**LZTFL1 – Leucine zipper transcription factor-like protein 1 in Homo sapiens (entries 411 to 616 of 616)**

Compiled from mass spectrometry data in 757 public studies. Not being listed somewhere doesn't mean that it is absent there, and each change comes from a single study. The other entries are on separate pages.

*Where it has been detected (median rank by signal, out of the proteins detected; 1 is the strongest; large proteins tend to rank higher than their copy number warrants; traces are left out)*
• HCCLM3 cells	rank 3500 of 5800 (1 study)
• SW620 cells	rank 3700 of 6800 (3 studies, 3200 to 4000)
• HLE-B3 cells	rank 3100 of 4600 (1 study)
• MFM223 and MDA-MB-231 cells	rank 3800 of 6900 (1 study)
• colon goblet cells	rank 3700 of 6800 (1 study)
• H9 embryonic stem cells	rank 3100 of 4600 (1 study)
• MDA-MB-231-LM2 cells	rank 3400 of 5600 (1 study)
• Ramos cells	rank 3400 of 5400 (2 studies, 2800 to 3900)
• HMC3 cells	rank 4100 of 8100 (2 studies, 4000 to 4300)
• hepatocytes	rank 3100 of 4500 (1 study)
• KG-1a cells	rank 3600 of 6000 (1 study)
• placenta barrier model	rank 3900 of 7000 (1 study)
• soleus muscle	rank 3500 of 5800 (1 study)
• DKFZ-BT66 cells	rank 3500 of 5700 (1 study)
• T cells	rank 3300 of 5100 (1 study)
• induced pluripotent stem cells	rank 4100 of 7800 (9 studies, middle half 3600 to 4200)
• myocardium	rank 3600 of 6000 (1 study)
• KM12 cells	rank 3800 of 6700 (1 study)
• Caco-2 cells (Homo sapiens with Severe acute respiratory syndrome coronavirus 2)	rank 3400 of 5200 (3 studies, 2100 to 5000)
• HepG2 cells	rank 4100 of 7700 (11 studies, middle half 3100 to 4200)
• HFFF-TERT fibroblasts	rank 3900 of 6900 (2 studies, 3700 to 4100)
• tumor pericytes	rank 3500 of 5600 (1 study)
• blood outgrowth endothelial cells	rank 4300 of 8300 (1 study)
• EOL-1 cells	rank 3600 of 5900 (1 study)
• Panc 10.05 cells	rank 3500 of 5500 (1 study)
• liver endothelial cells	rank 4400 of 8400 (1 study)
• QBI-293 cells	rank 4000 of 7000 (1 study)
• DKFZ-BT40 cells	rank 3600 of 5600 (1 study)
• anterior lens capsule	rank 3500 of 5500 (1 study)
• colorectal adenoma	rank 3500 of 5200 (2 studies, 3300 to 3600)
• MIA PaCa-2 cells	rank 4000 of 6900 (4 studies, 3100 to 4500)
• NCI-H2030 cells	rank 3800 of 6200 (1 study)
• OCI-AML2 cells	rank 3800 of 6100 (1 study)
• pluripotent stem cells	rank 3700 of 5600 (1 study)
• pancreatic stroma	rank 3600 of 5300 (1 study)
• peripheral blood leukemia cells	rank 3700 of 5700 (2 studies)
• HFFF-TERT fibroblasts (Homo sapiens with Vaccinia virus)	rank 4100 of 6900 (2 studies, 4000 to 4300)
• intestinal organoid monolayers (Homo sapiens with microbial community)	rank 3900 of 6300 (1 study)
• microglia	rank 4200 of 7200 (1 study)
• hepatic stellate cells	rank 4000 of 6400 (1 study)
• skin tumor	rank 4000 of 6500 (1 study)
• iPSC-derived cardiac cells	rank 4100 of 6800 (1 study)
• left atrium	rank 3600 of 5300 (1 study)
• pancreas	rank 4000 of 6300 (2 studies, 3500 to 4500)
• OCI-AML3 cells	rank 3900 of 6000 (1 study)
• iPSC-derived neurons	rank 4000 of 6300 (2 studies, 3000 to 5000)
• KM12C cells	rank 4100 of 6800 (1 study)
• Huh7 cells (Homo sapiens with MERS coronavirus)	rank 4200 of 6900 (1 study)
• LM3 cells	rank 3700 of 5300 (1 study)
• KG-1 cells	rank 4000 of 6000 (1 study)
• induced neurons	rank 4500 of 7600 (3 studies, 2100 to 4600)
• renal proximal tubular epithelial cells	rank 4500 of 7500 (1 study)
• VCaP cells	rank 4400 of 7100 (1 study)
• Ewing sarcoma cells	rank 4500 of 7300 (1 study)
• liver spheroids	rank 4000 of 5900 (1 study)
• KBM-7 cells	rank 4500 of 7500 (1 study)
• A549 cells (Homo sapiens with Influenza A virus)	rank 4900 of 8800 (2 studies, 4900 to 5000)
• renal proximal tubular epithelial cells (Homo sapiens with BK polyomavirus)	rank 4600 of 7500 (1 study)
• lung endothelial cells	rank 4900 of 8500 (1 study)
• brain endothelial cells	rank 4900 of 8500 (1 study)
• kidney endothelial cells	rank 4900 of 8500 (1 study)
• BJ-5ta cells	rank 4300 of 6400 (1 study)
• jejunal mucosa	rank 4400 of 6400 (1 study)
• HMy2.C1R cells	rank 4800 of 7700 (1 study)
• trophectoderm-like cells	rank 5100 of 8600 (1 study)
• organotypic epidermis	rank 4500 of 6700 (1 study)
• hESC-derived organoids	rank 4700 of 7200 (1 study)
• IMR-90 cells	rank 5100 of 7500 (1 study)
• NALM-6 cells	rank 5600 of 8100 (1 study)
• head and neck squamous cell carcinoma tumor	rank 6400 of 9200 (1 study)

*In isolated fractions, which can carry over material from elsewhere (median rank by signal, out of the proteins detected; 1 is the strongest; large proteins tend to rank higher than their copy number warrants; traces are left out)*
• retina, lysis buffer extract	rank 450 of 4400 (1 study)
• retina, RIPA buffer extract	rank 550 of 4600 (1 study)
• iPSC-derived astrocytes, culture medium	rank 650 of 3100 (1 study)
• cerebral cortex, synaptoneurosomes	rank 1300 of 5400 (1 study)
• fibroblasts, cytosol	rank 1700 of 6100 (1 study)

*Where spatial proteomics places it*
• cytosol	U2OS cells, NCI-H1568 cells, HEK293 cells, SGBS adipocytes, SGBS preadipocytes, iNeurons, iPSC-CMs, CFBE41o- cells, A549 cells

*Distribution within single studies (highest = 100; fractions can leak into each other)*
• pleura cancer cell lines 100, thyroid cancer cells 92, kidney cancer cell lines 85, endometrium cancer cell lines 84, down to biliary tract cancer cell lines 30
• ABC-1 cells 100, RERF-LC-KJ cells 59, PC-3 cells 14
• HCC70 cells 100, BT-549 cells 96, HCC1954 cells 74, HCC1569 cells 69, down to LCC2 cells 49
• T47D cells 100, HCC1419 cells 67, HCC1143 cells 57, BT-20 cells 50, down to MCF7 cells 36
• embryoid bodies 100, foreskin fibroblasts 64, embryonic stem cells 47
• NB4 cells 100, MV4-11 cells 72, MOLM-13 cells 69, U-937 cells 68, down to SET-2 cells 16
• A375 cells 100, G-361 cells 97, SK-MEL-3 cells 76, RPMI-7951 cells 68, down to SH-4 cells 42
• MOLT-4 cells 100, COG-LL-317 cells 99, PF-382 cells 86, RPMI-8402 cells 75, down to ALL-PO cells 11
• COR-L24 cells 100, KYSE-270 cells 26, TT cells 20
• Jurkat cells 100, HEK293T cells 76, CAL-33 cells 32, SK-N-AS cells 31
• HEK293T cells 100, U2OS cells 56, HCT116 cells 44, RPE1 cells 21
• HLE cells 100, SNU-387 cells 93, SNU-182 cells 90, Huh7 cells 78, down to Hep3B cells 27
• A431 cells 100, Jurkat cells 95, NCI-H1975 cells 90, BLM cells 84, down to MCF7 cells 14
• HPAC cells 100, SW1990 cells 45, PANC-1 cells 36, AsPC-1 cells 28, down to MIA PaCa-2 cells 14
• Jurkat cells 100, U2OS cells 64, GAMG cells 63, HEK293 cells 56, down to A549 cells 8
• HLE cells 100, PH5CH-LTm cells 96, PH5CM-LTb1 cells 95, SNU-387 cells 92, down to Hep3B cells 27
• NCI-H23 cells culture medium 100, NCI-H1975 cells culture medium 77, NCI-H1437 cells culture medium 48
• OVSAHO cells 100, KURAMOCHI cells 78, NIH:OVCAR-3 cells 78, A2780 cells 74, down to SK-OV-3 cells 28
• bone marrow reticulocytes 100, reticulocytes 27
• fractions of neural stem cells: cytosol 100, whole 67, nucleus 33

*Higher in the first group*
• vemurafenib (24 h) vs untreated — human A375 melanoma cells — 1.6x (n=3)
• term vs second trimester gestation — extracellular vesicles isolated from human amniotic fluid — 2x (n=6)
• bone marrow (immature) reticulocytes vs circulating reticulocytes — human bone marrow reticulocytes vs human circulating reticulocytes isolated from peripheral blood — 3.1x (n=4)
• SARS-CoV-2 infection (24 h) vs mock — human Calu-3 cells — 1.5x (n=3)
• tazemetostat vs DMSO, wild-type HIV-1 infection — human CD4+ T cells infected in vitro with wild-type HIV-1 — 2x (n=6)
• day 25 vs day 0 of differentiation — human cerebral organoids derived from stem cells — 1.4x (n=4)
• day 43 vs day 0 of differentiation — human cerebral organoids derived from stem cells — 1.6x (n=4)
• day 70 vs day 0 of differentiation — human cerebral organoids derived from stem cells — 1.5x (n=4)
• day 120 vs day 0 of differentiation — human cerebral organoids derived from stem cells — 1.4x (n=4)
• Torin vs DMSO — cultured human cells (FamC set) — 1.6x (n=4)
• Torin vs DMSO — cultured human cells (FamB set) — 1.5x (n=4)
• FBL knockdown vs scrambled control, 96 h — cultured human cells — 2.7x (n=3)
• 30 days of differentiation vs undifferentiated stem cells — human neocortex-derived neuroepithelial stem cell cultures — 2.2x (n=3)
• 90 days of differentiation vs undifferentiated stem cells — human neocortex-derived neuroepithelial stem cell cultures — 2x (n=3)
• 120 days of differentiation vs undifferentiated stem cells — human neocortex-derived neuroepithelial stem cell cultures — 23x (n=2)
• embryoid bodies vs iPSCs — embryoid bodies differentiated from human hi12 iPSCs vs human hi12 induced pluripotent stem cells — 1.7x (n=3)
• embryoid body differentiation vs undifferentiated stem cells — embryoid bodies differentiated from human H9 embryonic stem cells vs human H9 embryonic stem cells — 2.1x (n=3)
• 5 µM FRB56 vs untreated — patient-derived GNS166 glioma stem cells cultured as adherent neural stem cell cultures — 1.8x (n=4)
• CSC-enriched spheroids in serum-free 3D culture vs adherent parental cells in serum-containing medium — human HCT116 colorectal cancer cells — 5.6x (n=3)
• miR-34a vs negative control siRNA — human HEK293T cells — 1.3x (n=5)
• abasic-modified miR-34a vs negative control siRNA — human HEK293T cells — 1.3x (n=5)
• LYSET knockout vs wild type — lysosomes purified from human HEK293T cells — 2.5x (n=3)
• HNF4A DNA-binding domain deletion vs wild type, at day 16 — immature hepatocytes (day 16 of differentiation) derived from human embryonic stem cells — quantified only in Day 16 DBD mutant (n=4)
• dengue virus 2 infection vs mock, in empty-vector control cells — human Huh7.5 hepatoma cells transduced with lentivirus — 2.1x (n=5)
• serum starvation (0.01% FBS, 1 day) vs complete medium — proliferative early-passage human IMR90 lung fibroblasts — 2.1x (n=3)
• day 6 vs day 0 of neuronal differentiation — H9 human embryonic stem cells differentiating into induced neurons by NGN2 induction — 1.3x (n=2)
• day 8 vs day 0 of neuronal differentiation — H9 human embryonic stem cells differentiating into induced neurons by NGN2 induction — 1.3x (n=2)
• imatinib-resistant ImR vs parental K562, both drug-free — human K562 chronic myeloid leukemia cells and their imatinib-resistant derivative ImR — 2.7x (n=4)
• TGF-β1 (10 days) vs untreated — human MCF10A cells — 1.5x (n=2)
• STARD7 shRNA knockdown vs control shRNA — human MCF7 breast cancer cells — 4.7x (n=3)
• long-term estrogen-deprived (LTED) vs parental, both serum-starved and unstimulated — human MCF7 breast cancer cells — 1.6x (n=3)
• palbociclib (7 days) vs DMSO, in serum-containing medium — human MDA-MB-231 breast cancer cells — 1.4x (n=2)
• palbociclib (7 days) vs DMSO, serum-free medium for the last 24 h — human MDA-MB-231 breast cancer cells — 1.3x (n=3)
• palbociclib (7 days) vs DMSO — serum-free culture medium of human MDA-MB-231 breast cancer cells — 1.3x (n=3)
• doxycycline-induced EWSR1-FLI1 knockdown vs untreated — human MHH-ES-1 Ewing sarcoma cells with doxycycline-inducible EWSR1-FLI1 shRNA — 1.8x (n=3)
• hydroxychloroquine vs water control — human MIA PaCa-2 pancreatic cancer cells — quantified only in HCQ (n=3)
• day 21 neural stem cells vs day 0 iPSCs — 3D neural stem cell spheroids derived from human SBAD2 iPSCs by neural induction vs human SBAD2 induced pluripotent stem cells — quantified only in D21 control (n=5)
• EZH2 inhibitor vs DMSO — human OCI-Ly18 diffuse large B cell lymphoma cells — 1.6x (n=4)
• DOT1L inhibitor plus EZH2 inhibitor vs DMSO — human OCI-Ly18 diffuse large B cell lymphoma cells — 1.6x (n=4)
• day 3 vs day 0 of neuronal induction, 2D culture — human ReNcell neural stem cells differentiated into neurons — 1.5x (n=2)
• day 8 vs day 0 of neuronal induction, 2D culture — human ReNcell neural stem cells differentiated into neurons — 1.8x (n=2)
• day 18 vs day 0 of neuronal induction, 2D culture — human ReNcell neural stem cells differentiated into neurons — 1.4x (n=2)
• 10 µM TBBPA vs DMSO (8 days) — in vitro differentiated human SGBS adipocytes — 1.7x (n=4)
• differentiation for 10 days vs undifferentiated, wild type — human SH-SY5Y neuroblastoma cells — 1.9x (n=3)
• 10-fold excess cysteine vs complete medium (24 h) — human SKBR3 cells — 1.7x (n=3)
• 4 days vs 0 min of differentiation — human pluripotent stem cells differentiating into cerebral organoids — 1.4x (n=4)
• 8 days vs 0 min of differentiation — human pluripotent stem cells differentiating into cerebral organoids — 1.8x (n=4)
• IFN-γ (24 h) vs untreated control at 24 h — human U-2 OS osteosarcoma cells — quantified only in IFN-γ 24 h (n=3)
• etoposide-resistant WERI-ETOR vs parental WERI-RB1 — human WERI-RB1 retinoblastoma cells — 1.8x (n=5)

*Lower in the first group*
• osteogenic induction for 14 days vs growth medium (day 0), mock control cells — human ASC/TERT1 adipose-derived mesenchymal stem cells carrying an empty vector — 1.8x (n=3)
• osteogenic induction for 14 days vs growth medium (day 0), control shRNA cells — human ASC/TERT1 adipose-derived mesenchymal stem cells carrying a control shRNA vector — 1.6x (n=3)
• EBV infection (2 days) vs uninfected — primary B cells isolated from human peripheral blood and cultured — 1.4x (n=3)
• EBV infection (4 days) vs uninfected — primary B cells isolated from human peripheral blood and cultured — 2.1x (n=3)
• EBV infection (7 days) vs uninfected — primary B cells isolated from human peripheral blood and cultured — 2.5x (n=3)
• EBV infection (14 days) vs uninfected — primary B cells isolated from human peripheral blood and cultured — 2.8x (n=3)
• EBV infection (28 days) vs uninfected — primary B cells isolated from human peripheral blood and cultured — 3.6x (n=3)
• Plasmax vs DMEM culture medium — human CRL-1620 brain cancer cells — quantified only in DMEM (n=3)
• LIN28B siRNA vs non-targeting control siRNA — human Daoy medulloblastoma cells — 1.7x (n=3)
• rosiglitazone vs solvent control — adipocytes differentiated in culture from stromal vascular fraction cells of human subcutaneous adipose tissue — 1.9x (n=7)
• STIL vs FOXJ1-negative epithelium — laser-microdissected epithelial cells from human fallopian tube lesions and high-grade serous carcinoma — 1.6x (n=8)
• invasive carcinoma vs FOXJ1-negative epithelium — laser-microdissected epithelial cells from human fallopian tube lesions and high-grade serous carcinoma — 2x (n=6)
• cerebral amyloid angiopathy vs non-demented controls (Braak 0-3) — frontal cortex tissue homogenates from human donors — 1.8x (n=5)
• HCMV infection (72 h) vs mock, in wild-type cells — human HFF-1 foreskin fibroblasts — 2x (n=4)
• HCMV infection (72 h) vs mock, in ZAP knockout cells — human HFF-1 foreskin fibroblasts — 1.7x (n=4)
• day 7 of neuronal differentiation vs undifferentiated iPSCs — human KOLF2.1J iPSCs differentiated into neurons in culture — 1.6x (n=5)
• day 10 of neuronal differentiation vs undifferentiated iPSCs — human KOLF2.1J iPSCs differentiated into neurons in culture — 1.6x (n=5)
• day 14 of neuronal differentiation vs undifferentiated iPSCs — human KOLF2.1J iPSCs differentiated into neurons in culture — 1.6x (n=5)
• day 3 vs day 0 of doxycycline-induced NGN3 differentiation — human NGN3-inducible iPSC-derived neurons (NGN3m line) differentiated in culture — 1.7x (n=3)
• day 4 of differentiation vs day 0 iPSCs — human Ff-I01 iPSCs differentiated into hepatocyte-like cells in 2D culture — 1.7x (n=2)
• day 7 of differentiation vs day 0 iPSCs — human Ff-I01 iPSCs differentiated into hepatocyte-like cells in 2D culture — 2.5x (n=3)
• day 9 of differentiation vs day 0 iPSCs — human Ff-I01 iPSCs differentiated into hepatocyte-like cells in 2D culture — 2.1x (n=3)
• day 11 of differentiation vs day 0 iPSCs — human Ff-I01 iPSCs differentiated into hepatocyte-like cells in 2D culture — 2.5x (n=3); this study has 3 more such comparisons
• apical-out suspension culture vs Matrigel culture, both in differentiation medium for 6 days — human jejunal enteroids derived from adult stem cells — 1.8x (n=4)
• hepatocellular carcinoma tumor vs adjacent non-tumor tissue — liver tissue from patients with hepatocellular carcinoma — 1.9x (n=124)
• lymphocyte-rich hepatocellular carcinoma vs adjacent normal tissue — formalin-fixed paraffin-embedded liver tissue from patients with hepatocellular carcinoma — 1.8x (n=13)
• tamoxifen-resistant (TAMR) vs parental, both serum-starved and unstimulated — human MCF7 breast cancer cells — 1.5x (n=3)
• LPS (100 ng/ml, 4 h) vs unstimulated — CD14+ monocytes purified from human peripheral blood and cultured 4 h in RPMI with 5% FCS — 2.9x (n=5)
• day 10 vs day 1 of differentiation, with IGF1 — primary human myotubes differentiated in culture from skeletal muscle myoblasts in serum-free medium — 1.6x (n=4)
• 5 uM brequinar (24 h) vs DMSO — human PaTu-8902 pancreatic cancer cells — 1.4x (n=3)
• JNJ-64619178 plus indisulam (96 h) vs DMSO — human PSN1 pancreatic cancer cells — 1.7x (n=8)
• day 18 vs day 0 of neuronal induction, 3D culture — human ReNcell neural stem cells differentiated into neurons — 1.4x (n=2)
• retinoic acid (7 days) vs vehicle — human SH-SY5Y neuroblastoma cells — quantified only in vehicle 7 d (n=3)
• retinoic acid in 10% FBS for 6 days vs undifferentiated — human SH-SY5Y neuroblastoma cells — 1.5x (n=3)
• 2 days after wounding vs 1 day after wounding — full-thickness skin biopsies from leg wounds of healthy older adults — 1.4x (n=14)
• 7 days after wounding vs 1 day after wounding — full-thickness skin biopsies from leg wounds of healthy older adults — 1.4x (n=14)
• PMA-differentiated M0 macrophages vs undifferentiated THP-1 monocytes — PMA-differentiated human THP-1 macrophages vs human THP-1 cells — 1.6x (n=3)
• TBXT-inhibiting DARPin D4 vs control DARPin E3_5, both with non-targeting sgRNA — human UM-Chor1 chordoma cells expressing Cas9 — 1.6x (n=3)

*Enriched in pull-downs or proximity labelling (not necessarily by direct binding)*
• FLAG-AK2 pull-down vs empty vector pull-down, both SDA crosslinked in cells — anti-FLAG pull-downs from human 293 cells transfected with FLAG-AK2 vs anti-FLAG pull-downs from human 293 cells transfected with empty vector — 2.4x (n=3)
• 6psHA pull-down vs biotin alone — pull-downs with NeutrAvidin beads from lysates of human bone marrow stromal cells — quantified only in 6psHA (n=5)
• HDAC1-BirA* pull-down vs BirA*-NLS — streptavidin pull-downs from human HEK293T cells transiently expressing BirA* fusion proteins — 2.5x (n=3)
• APEX2-HspB2 with equimolar HspB3 vs APEX2-NLS control — streptavidin pull-downs of biotinylated proteins from human HEK293T cells — 5.2x (n=2)

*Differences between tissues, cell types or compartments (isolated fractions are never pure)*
• nucleus vs cytosol, resting cells — Homo sapiens CD4+ T cells — 5.5x lower (n=3)
• membrane/organelle fraction vs cytosol, resting cells — Homo sapiens CD4+ T cells — 3.4x lower (n=3)
• FOXJ1-positive vs FOXJ1-negative epithelium — laser-microdissected epithelial cells from human fallopian tube lesions and high-grade serous carcinoma — 2.1x higher (n=25)
• fibroblasts vs iPSCs — Homo sapiens — 1.5x higher (n=3)
• foreskin fibroblasts vs H9 embryonic stem cells — Homo sapiens — 1.4x higher (n=3)
• nuclear fraction vs cytoplasmic fraction — Homo sapiens HEK293F cells — quantified only in cytoplasm input (n=4)
• microsomes vs cell lysate — human HEK293T cells expressing cleavable epitope-tagged REEP5 — 1.5x lower (n=3)
• microsomes vs cell lysate — human HEK293T cells expressing cleavable epitope-tagged SEC61b — 1.4x lower (n=3)
• HepG2 cells vs PH5CH hepatocytes — Homo sapiens — 1.6x lower (n=3)
• HT-29 cells vs iPSCs — Homo sapiens — 1.6x higher (n=3)
• hiPS cells vs HEK293 cells, both carrying inducible KRAB-dCas9 — Homo sapiens — 5x lower (n=3)
• KURAMOCHI vs CAOV3 cells — Homo sapiens — 2.2x higher (n=6)
• nucleus vs whole cell input — human neural stem cells — 1.8x lower (n=4)
• nucleus vs cytosol — human neural stem cells — 2.9x lower (n=4)
• hSYN1::dTomato+ neurons vs SOX2::EGFP+ progenitors at day 40 — Homo sapiens — 2.5x lower (n=3)
• hSYN1::dTomato+ neurons vs SOX2::EGFP+ progenitors at day 60 — Homo sapiens — 1.6x lower (n=3)
• hSYN1::dTomato+ neurons vs SOX2::EGFP+ progenitors at day 90 — Homo sapiens — 1.7x lower (n=3)
• hSYN1::dTomato+ neurons vs SOX2::EGFP+ progenitors at day 120 — Homo sapiens — 1.4x lower (n=3)
• stroma vs tumor epithelium — Homo sapiens — 2.1x higher (n=15)